Drosophila melanogaster CG18680 (Fatty acyl-CoA reductase)

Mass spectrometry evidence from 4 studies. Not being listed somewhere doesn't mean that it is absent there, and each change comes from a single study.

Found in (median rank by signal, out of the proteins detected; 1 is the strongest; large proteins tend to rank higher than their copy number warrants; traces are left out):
head; no. 2400 of 5100 (2 studies, 2300 to 2500)
prepupa; no. 4100 of 6900 (1 study)

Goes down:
indirect flight muscles of adult Drosophila melanogaster; salm knockdown vs wild type: 1.6× (n=2)